**Sus scrofa WD repeat-containing protein 44 (WDR44)**

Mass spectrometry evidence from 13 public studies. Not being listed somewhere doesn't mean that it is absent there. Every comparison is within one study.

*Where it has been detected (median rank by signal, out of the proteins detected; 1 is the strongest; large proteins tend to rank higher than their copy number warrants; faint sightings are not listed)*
  pituitary gland; #1100 of 6400 (1 study)
  cerebral cortex; #1000 of 4600 (1 study)
  skeletal muscle; #440 of 780 (1 study)
  caudate nucleus; #1200 of 5100 (1 study)
  anterior pituitary cells; #1500 of 6400 (1 study)
  skeletal muscle; #1100 of 3000 (1 study)
  ileum; #1300 of 3300 (1 study)
  pancreatic ductal organoids; #2400 of 8300 (1 study)
  jejunum; #1800 of 3500 (1 study)
  longissimus dorsi muscle; #2200 of 5100 (1 study)
  cecum; #2200 of 3500 (1 study)
  endometrium; #2600 of 5100 (1 study)
  lung; #3000 of 6100 (1 study)
  lung; #2600 of 4600 (1 study)
  pancreas; #3400 of 6500 (2 studies, 3300 to 3400)

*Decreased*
  Duchenne muscular dystrophy model (DMD exon 52 deletion) vs wild type [skeletal muscle (tibialis cranialis) of 3.5-month-old pigs]: 1.9x (n=3)